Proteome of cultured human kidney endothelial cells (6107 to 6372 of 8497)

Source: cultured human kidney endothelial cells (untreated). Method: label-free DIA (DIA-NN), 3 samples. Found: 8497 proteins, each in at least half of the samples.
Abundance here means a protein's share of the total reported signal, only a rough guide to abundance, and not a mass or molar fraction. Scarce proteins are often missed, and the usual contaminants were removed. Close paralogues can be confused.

- EIF4ENIF1 – Eukaryotic translation initiation factor 4E transporter  6.5 ppm
- MED19 – Mediator of RNA polymerase II transcription subunit 19  6.5 ppm
- RNF138 – E3 ubiquitin-protein ligase RNF138  6.5 ppm
- CENPT – Centromere protein T  6.5 ppm
- AGPAT4 – 1-acyl-sn-glycerol-3-phosphate acyltransferase delta  6.5 ppm
- APPL2 – DCC-interacting protein 13-beta  6.5 ppm
- SNIP1 – Smad nuclear-interacting protein 1  6.5 ppm
- SMC6 – Structural maintenance of chromosomes protein 6  6.5 ppm
- SERPING1 – Plasma protease C1 inhibitor  6.5 ppm
- ZEB2 – Zinc finger E-box-binding homeobox 2  6.5 ppm
- D2HGDH – D-2-hydroxyglutarate dehydrogenase, mitochondrial  6.5 ppm
- N4BP1 – NEDD4-binding protein 1  6.5 ppm
- RPS6KB2 – Ribosomal protein S6 kinase beta-2  6.5 ppm
- REXO4 – RNA exonuclease 4  6.5 ppm
- ARSL – Arylsulfatase L  6.5 ppm
- CFAP298 – Cilia- and flagella-associated protein 298  6.5 ppm
- TENT4B – Terminal nucleotidyltransferase 4B  6.5 ppm
- FHIP2B – FHF complex subunit HOOK-interacting protein 2B  6.5 ppm
- ST7 – Suppressor of tumorigenicity 7 protein  6.5 ppm
- SGF29 – SAGA-associated factor 29  6.5 ppm
- TYW5 – tRNA wybutosine-synthesizing protein 5  6.5 ppm
- IL33 – Interleukin-33  6.5 ppm
- SPIRE1 – Protein spire homolog 1  6.5 ppm
- PRIM1 – DNA primase small subunit  6.5 ppm
- TAF9B – Transcription initiation factor TFIID subunit 9B  6.4 ppm
- FKRP – Ribitol 5-phosphate transferase FKRP  6.4 ppm
- RBM24/RBM38 – RNA-binding protein 24  6.4 ppm
- ITPKC – Inositol-trisphosphate 3-kinase C  6.4 ppm
- THAP11 – THAP domain-containing protein 11  6.4 ppm
- ZMAT3 – Zinc finger matrin-type protein 3  6.4 ppm
- INTS6 – Integrator complex subunit 6  6.4 ppm
- TAPBPL – Tapasin-related protein  6.4 ppm
- FHIP1B – FHF complex subunit HOOK-interacting protein 1B  6.4 ppm
- FIG4 – Polyphosphoinositide phosphatase  6.4 ppm
- MTHFSD – Methenyltetrahydrofolate synthase domain-containing protein  6.4 ppm
- KHDC4 – KH homology domain-containing protein 4  6.4 ppm
- CNNM3 – Metal transporter CNNM3  6.4 ppm
- ELF1 – ETS-related transcription factor Elf-1  6.4 ppm
- LRRC41 – Leucine-rich repeat-containing protein 41  6.4 ppm
- MTCL2 – Microtubule cross-linking factor 2  6.4 ppm
- POGK – Pogo transposable element with KRAB domain  6.4 ppm
- ERCC6 – DNA excision repair protein ERCC-6  6.4 ppm
- REEP4 – Receptor expression-enhancing protein 4  6.4 ppm
- DNLZ – DNL-type zinc finger protein  6.4 ppm
- TRIM11 – E3 ubiquitin-protein ligase TRIM11  6.4 ppm
- TMEM68 – DGAT1/2-independent enzyme synthesizing storage lipids  6.3 ppm
- KCTD9 – BTB/POZ domain-containing protein KCTD9  6.3 ppm
- DLG5 – Disks large homolog 5  6.3 ppm
- SHARPIN – Sharpin  6.3 ppm
- FEZ2 – Fasciculation and elongation protein zeta-2  6.3 ppm
- ELAVL2 – ELAV-like protein 2  6.3 ppm
- PIAS4 – E3 SUMO-protein ligase PIAS4  6.3 ppm
- OSBPL2 – Oxysterol-binding protein-related protein 2  6.3 ppm
- RNF169 – E3 ubiquitin-protein ligase RNF169  6.3 ppm
- CCDC85B – Coiled-coil domain-containing protein 85B  6.3 ppm
- PHKA2 – Phosphorylase b kinase regulatory subunit alpha, liver isoform  6.3 ppm
- PTPN2 – Tyrosine-protein phosphatase non-receptor type 2  6.3 ppm
- INO80C – INO80 complex subunit C  6.3 ppm
- OGFOD3 – 2-oxoglutarate and iron-dependent oxygenase domain-containing protein 3  6.3 ppm
- ZFYVE26 – Zinc finger FYVE domain-containing protein 26  6.3 ppm
- TPBG – Trophoblast glycoprotein  6.3 ppm
- ALKBH3 – Alpha-ketoglutarate-dependent dioxygenase alkB homolog 3  6.3 ppm
- PRKRIP1 – PRKR-interacting protein 1  6.3 ppm
- GEMIN8 – Gem-associated protein 8  6.3 ppm
- ATR – Serine/threonine-protein kinase ATR  6.3 ppm
- CACUL1 – CDK2-associated and cullin domain-containing protein 1  6.3 ppm
- MTERF4 – Transcription termination factor 4, mitochondrial  6.3 ppm
- ZDHHC8 – Palmitoyltransferase ZDHHC8  6.3 ppm
- ANKRD11 – Ankyrin repeat domain-containing protein 11  6.3 ppm
- NOTCH2 – Neurogenic locus notch homolog protein 2  6.3 ppm
- ZDHHC24 – Probable palmitoyltransferase ZDHHC24  6.3 ppm
- KDELR2 – ER lumen protein-retaining receptor 2  6.3 ppm
- ADPRH – ADP-ribosylhydrolase ARH1  6.3 ppm
- STX17 – Syntaxin-17  6.2 ppm
- BAG1 – BAG family molecular chaperone regulator 1  6.2 ppm
- TRPV4 – Transient receptor potential cation channel subfamily V member 4  6.2 ppm
- GINS4 – DNA replication complex GINS protein SLD5  6.2 ppm
- COX11 – Cytochrome c oxidase assembly protein COX11, mitochondrial  6.2 ppm
- C1orf21 – Uncharacterized protein C1orf21  6.2 ppm
- KHNYN – Protein KHNYN  6.2 ppm
- RIOK1 – Serine/threonine-protein kinase RIO1  6.2 ppm
- SNX24 – Sorting nexin-24  6.2 ppm
- RASSF2 – Ras association domain-containing protein 2  6.2 ppm
- DOK1 – Docking protein 1  6.2 ppm
- ATP13A3 – Polyamine-transporting ATPase 13A3  6.2 ppm
- FAM219A – Protein FAM219A  6.2 ppm
- FBXL12 – F-box/LRR-repeat protein 12  6.2 ppm
- IP6K1 – Inositol hexakisphosphate kinase 1  6.2 ppm
- DNAJB2 – DnaJ homolog subfamily B member 2  6.2 ppm
- CCNDBP1 – Cyclin-D1-binding protein 1  6.2 ppm
- COQ6 – Ubiquinone biosynthesis monooxygenase COQ6, mitochondrial  6.2 ppm
- PSEN1 – Presenilin-1  6.2 ppm
- KIF11 – Kinesin-like protein KIF11  6.2 ppm
- SLC38A1 – Sodium-coupled neutral amino acid symporter 1  6.2 ppm
- ALKBH1 – Nucleic acid dioxygenase ALKBH1  6.2 ppm
- USP34 – Ubiquitin carboxyl-terminal hydrolase 34  6.2 ppm
- BICD1 – Protein bicaudal D homolog 1  6.2 ppm
- ARFRP1 – ADP-ribosylation factor-related protein 1  6.2 ppm
- DUSP11 – RNA/RNP complex-1-interacting phosphatase  6.1 ppm
- IL4R – Interleukin-4 receptor subunit alpha  6.1 ppm
- TUBB1 – Tubulin beta-1 chain  6.1 ppm
- SRPX2 – Sushi repeat-containing protein SRPX2  6.1 ppm
- STARD7 – StAR-related lipid transfer protein 7, mitochondrial  6.1 ppm
- RNF7 – RING-box protein 2  6.1 ppm
- SDE2 – Splicing regulator SDE2  6.1 ppm
- PCDHGB7 – Protocadherin gamma-B7  6.1 ppm
- POLR3B – DNA-directed RNA polymerase III subunit RPC2  6.1 ppm
- MICA – MHC class I polypeptide-related sequence A  6.1 ppm
- FDX2 – Ferredoxin-2, mitochondrial  6.1 ppm
- LRRC1 – Leucine-rich repeat-containing protein 1  6.1 ppm
- CEP97 – Centrosomal protein of 97 kDa  6.1 ppm
- SLC26A2 – Sulfate transporter  6.1 ppm
- RCHY1 – RING finger and CHY zinc finger domain-containing protein 1  6.1 ppm
- POLG – DNA polymerase subunit gamma-1  6.1 ppm
- RGP1 – RAB6A-GEF complex partner protein 2  6.1 ppm
- TBC1D22B – TBC1 domain family member 22B  6.1 ppm
- CHEK2 – Serine/threonine-protein kinase Chk2  6.1 ppm
- POP5 – Ribonuclease P/MRP protein subunit POP5  6.1 ppm
- ALG13 – UDP-N-acetylglucosamine transferase subunit ALG13  6.1 ppm
- IL1RL1 – Interleukin-1 receptor-like 1  6.1 ppm
- NUDT18 – 8-oxo-dGDP phosphatase NUDT18  6.1 ppm
- TDP2 – Tyrosyl-DNA phosphodiesterase 2  6 ppm
- SH3RF1 – E3 ubiquitin-protein ligase SH3RF1  6 ppm
- SH3RF3 – E3 ubiquitin-protein ligase SH3RF3  6 ppm
- CNOT4 – CCR4-NOT transcription complex subunit 4  6 ppm
- DCAF1 – DDB1- and CUL4-associated factor 1  6 ppm
- XYLT2 – Xylosyltransferase 2  6 ppm
- STXBP4 – Syntaxin-binding protein 4  6 ppm
- ZBTB7A – Zinc finger and BTB domain-containing protein 7A  6 ppm
- CCDC12 – Coiled-coil domain-containing protein 12  6 ppm
- LRP1 – Prolow-density lipoprotein receptor-related protein 1  6 ppm
- DDX60 – Probable ATP-dependent RNA helicase DDX60  6 ppm
- FBXO21 – F-box only protein 21  6 ppm
- NADK – NAD kinase  6 ppm
- PRKG1 – cGMP-dependent protein kinase 1  6 ppm
- ALKBH8 – tRNA (carboxymethyluridine(34)-5-O)-methyltransferase ALKBH8  6 ppm
- PPM1D – Protein phosphatase 1D  6 ppm
- SESN3 – Sestrin-3  6 ppm
- RBSN – Rabenosyn-5  6 ppm
- ZFC3H1 – Zinc finger C3H1 domain-containing protein  6 ppm
- SYT1 – Synaptotagmin-1  6 ppm
- MED22 – Mediator of RNA polymerase II transcription subunit 22  6 ppm
- AMOTL1 – Angiomotin-like protein 1  6 ppm
- SLC38A9 – Neutral amino acid transporter 9  6 ppm
- TMEM9 – Proton-transporting V-type ATPase complex assembly regulator TMEM9  6 ppm
- SENP1 – Sentrin-specific protease 1  6 ppm
- NHEJ1 – Non-homologous end-joining factor 1  6 ppm
- CDK13 – Cyclin-dependent kinase 13  6 ppm
- ACP6 – Lysophosphatidic acid phosphatase type 6  5.9 ppm
- PPTC7 – Protein phosphatase PTC7 homolog  5.9 ppm
- IFIT3 – Interferon-induced protein with tetratricopeptide repeats 3  5.9 ppm
- FBXO11 – F-box only protein 11  5.9 ppm
- WWC3 – Protein WWC3  5.9 ppm
- HERC2 – E3 ubiquitin-protein ligase HERC2  5.9 ppm
- PCBP4 – Poly(rC)-binding protein 4  5.9 ppm
- POLR3G – DNA-directed RNA polymerase III subunit RPC7  5.9 ppm
- PINX1 – PIN2/TERF1-interacting telomerase inhibitor 1  5.9 ppm
- TSPAN13 – Tetraspanin-13  5.9 ppm
- VEPH1 – Ventricular zone-expressed PH domain-containing protein homolog 1  5.9 ppm
- NOPCHAP1 – NOP protein chaperone 1  5.9 ppm
- NCKAP5L – Nck-associated protein 5-like  5.9 ppm
- POLR3D – DNA-directed RNA polymerase III subunit RPC4  5.9 ppm
- ERCC1 – DNA excision repair protein ERCC-1  5.9 ppm
- ELP6 – Elongator complex protein 6  5.9 ppm
- C18orf21 – UPF0711 protein C18orf21  5.9 ppm
- CCDC59 – Thyroid transcription factor 1-associated protein 26  5.9 ppm
- DHRS3 – Short-chain dehydrogenase/reductase 3  5.9 ppm
- POLE3 – DNA polymerase epsilon subunit 3  5.9 ppm
- DVL3 – Segment polarity protein dishevelled homolog DVL-3  5.9 ppm
- TNIP1 – TNFAIP3-interacting protein 1  5.9 ppm
- ANKRD28 – Serine/threonine-protein phosphatase 6 regulatory ankyrin repeat subunit A  5.8 ppm
- AKR1B10 – Aldo-keto reductase family 1 member B10  5.8 ppm
- HDHD3 – Haloacid dehalogenase-like hydrolase domain-containing protein 3  5.8 ppm
- CIZ1 – Cip1-interacting zinc finger protein  5.8 ppm
- ITPR1 – Inositol 1,4,5-trisphosphate-gated calcium channel ITPR1  5.8 ppm
- UQCC4 – Ubiquinol-cytochrome c reductase complex assembly factor 4  5.8 ppm
- SLC18B1 – MFS-type transporter SLC18B1  5.8 ppm
- MED13 – Mediator of RNA polymerase II transcription subunit 13  5.8 ppm
- IFT56 – Intraflagellar transport protein 56  5.8 ppm
- FBXO4 – F-box only protein 4  5.8 ppm
- AGO3 – Protein argonaute-3  5.8 ppm
- STOML1 – Stomatin-like protein 1  5.8 ppm
- PNKD – Probable thioesterase PNKD  5.8 ppm
- RBMX2 – RNA-binding motif protein, X-linked 2  5.8 ppm
- ZC3H12C – Probable ribonuclease ZC3H12C  5.8 ppm
- TRIM27 – Zinc finger protein RFP  5.8 ppm
- MKNK1 – MAP kinase-interacting serine/threonine-protein kinase 1  5.8 ppm
- UBE3B – Ubiquitin-protein ligase E3B  5.8 ppm
- GAS2L1 – GAS2-like protein 1  5.8 ppm
- WDR47 – WD repeat-containing protein 47  5.8 ppm
- TK1 – Thymidine kinase, cytosolic  5.8 ppm
- DAGLB – Diacylglycerol lipase-beta  5.8 ppm
- DMTN – Dematin  5.8 ppm
- TTC3 – E3 ubiquitin-protein ligase TTC3  5.8 ppm
- ZCRB1 – Zinc finger CCHC-type and RNA-binding motif-containing protein 1  5.8 ppm
- PICK1 – PRKCA-binding protein  5.8 ppm
- RPUSD2 – Pseudouridylate synthase RPUSD2  5.8 ppm
- SLC35F2 – Solute carrier family 35 member F2  5.8 ppm
- BNIP3L – BCL2/adenovirus E1B 19 kDa protein-interacting protein 3-like  5.8 ppm
- CERS6 – Ceramide synthase 6  5.8 ppm
- DAXX – Death domain-associated protein 6  5.8 ppm
- ARMCX6 – Protein ARMCX6  5.8 ppm
- HABP2 – Factor VII-activating protease  5.7 ppm
- RNF170 – E3 ubiquitin-protein ligase RNF170  5.7 ppm
- PEX1 – Peroxisomal ATPase PEX1  5.7 ppm
- CLDND1 – Claudin domain-containing protein 1  5.7 ppm
- CCNT1 – Cyclin-T1  5.7 ppm
- ANKRD39 – Ankyrin repeat domain-containing protein 39  5.7 ppm
- SFXN4 – Sideroflexin-4  5.7 ppm
- TANC2 – Protein TANC2  5.7 ppm
- RIPK3 – Receptor-interacting serine/threonine-protein kinase 3  5.7 ppm
- LATS2 – Serine/threonine-protein kinase LATS2  5.7 ppm
- MANEA – Glycoprotein endo-alpha-1,2-mannosidase  5.7 ppm
- SUCO – SUN domain-containing ossification factor  5.7 ppm
- PHF10 – PHD finger protein 10  5.7 ppm
- ASB6 – Ankyrin repeat and SOCS box protein 6  5.7 ppm
- NDEL1 – Nuclear distribution protein nudE-like 1  5.7 ppm
- ZDHHC6 – Palmitoyltransferase ZDHHC6  5.7 ppm
- RGS12 – Regulator of G-protein signaling 12  5.7 ppm
- NOL8 – Nucleolar protein 8  5.7 ppm
- PBX2 – Pre-B-cell leukemia transcription factor 2  5.7 ppm
- RPS6KA5 – Ribosomal protein S6 kinase alpha-5  5.7 ppm
- GINS2 – DNA replication complex GINS protein PSF2  5.7 ppm
- BRD8 – Bromodomain-containing protein 8  5.7 ppm
- ABHD4 – (Lyso)-N-acylphosphatidylethanolamine lipase  5.7 ppm
- CBARP – Voltage-dependent calcium channel beta subunit-associated regulatory protein  5.7 ppm
- MAP3K20 – Mitogen-activated protein kinase kinase kinase 20  5.7 ppm
- TSR3 – 18S rRNA aminocarboxypropyltransferase  5.7 ppm
- SETD2 – Histone-lysine N-methyltransferase SETD2  5.7 ppm
- PARG – Poly(ADP-ribose) glycohydrolase  5.7 ppm
- CERK – Ceramide kinase  5.7 ppm
- PDZD8 – PDZ domain-containing protein 8  5.7 ppm
- SIN3B – Paired amphipathic helix protein Sin3b  5.7 ppm
- ENGASE – Cytosolic endo-beta-N-acetylglucosaminidase  5.6 ppm
- BMP1 – Bone morphogenetic protein 1  5.6 ppm
- MAU2 – MAU2 chromatid cohesion factor homolog  5.6 ppm
- RHBDD1 – Rhomboid-related protein 4  5.6 ppm
- IQCJ-SCHIP1/SCHIP1 – IQCJ-SCHIP1 readthrough transcript protein  5.6 ppm
- HAUS1 – HAUS augmin-like complex subunit 1  5.6 ppm
- OSBPL10 – Oxysterol-binding protein-related protein 10  5.6 ppm
- KIF2C – Kinesin-like protein KIF2C  5.6 ppm
- CD274 – Programmed cell death 1 ligand 1  5.6 ppm
- SLC7A6OS – Probable RNA polymerase II nuclear localization protein SLC7A6OS  5.6 ppm
- PLEK2 – Pleckstrin-2  5.6 ppm
- TFPT – TCF3 fusion partner  5.6 ppm
- ATP13A2 – Polyamine-transporting ATPase 13A2  5.6 ppm
- GARRE1 – Granule associated Rac and RHOG effector protein 1  5.6 ppm
- NSMCE3 – Non-structural maintenance of chromosomes element 3 homolog  5.6 ppm
- CEP44 – Centrosomal protein of 44 kDa  5.6 ppm
- THEMIS2 – Protein THEMIS2  5.6 ppm
- ZNF593 – Zinc finger protein 593  5.6 ppm
- SLC2A10 – Solute carrier family 2, facilitated glucose transporter member 10  5.6 ppm
- NUDT8 – Mitochondrial coenzyme A diphosphatase NUDT8  5.6 ppm
- RNASEH2B – Ribonuclease H2 subunit B  5.6 ppm
- CCDC85C – Coiled-coil domain-containing protein 85C  5.6 ppm
- CASP9 – Caspase-9  5.6 ppm
- TXLNG – Gamma-taxilin  5.6 ppm
- CDK6 – Cyclin-dependent kinase 6  5.6 ppm
- BCL3 – B-cell lymphoma 3 protein  5.6 ppm
- CSNK1G3 – Casein kinase I isoform gamma-3  5.6 ppm
- BAZ2A – Bromodomain adjacent to zinc finger domain protein 2A  5.6 ppm
- PRIM2 – DNA primase large subunit  5.6 ppm
- CEP55 – Centrosomal protein of 55 kDa  5.6 ppm
- HOXB4 – Homeobox protein Hox-B4  5.6 ppm
- PPP4R3B – Serine/threonine-protein phosphatase 4 regulatory subunit 3B  5.5 ppm
- CDKN1B – Cyclin-dependent kinase inhibitor 1B  5.5 ppm